## PF3D7_1137600, Uncharacterized protein, Plasmodium falciparum

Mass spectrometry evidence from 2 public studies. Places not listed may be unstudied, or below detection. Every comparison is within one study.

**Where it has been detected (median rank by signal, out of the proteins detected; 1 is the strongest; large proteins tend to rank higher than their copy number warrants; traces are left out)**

- cultured cells; rank 2300 of 4100 (1 study)

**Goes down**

- Plasmodium falciparum parasites in cultured human red blood cells, whole cell lysate; GID1 knockout vs wild type: 1.9-fold (n=5)
- Plasmodium falciparum parasites in cultured human red blood cells, whole cell lysate; GID2 knockout vs wild type: quantified only in wild type (n=5)
- Plasmodium falciparum IGP2 gametocytes in cultured human red blood cells; DPL deletion vs wild type, day 6: 4.7-fold (n=4)
- Plasmodium falciparum IGP2 gametocytes in cultured human red blood cells; DPL deletion vs wild type, day 9: 8.4-fold (n=4)
- Plasmodium falciparum IGP2 gametocytes in cultured human red blood cells; DPL deletion vs wild type, day 12: 11-fold (n=4)

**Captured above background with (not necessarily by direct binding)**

- anti-FLAG pull-downs from stage V gametocytes of Plasmodium falciparum NF54/iGP2; Pfs230-FLAG pull-down vs wild-type (untagged) pull-down: 2.2-fold (n=3)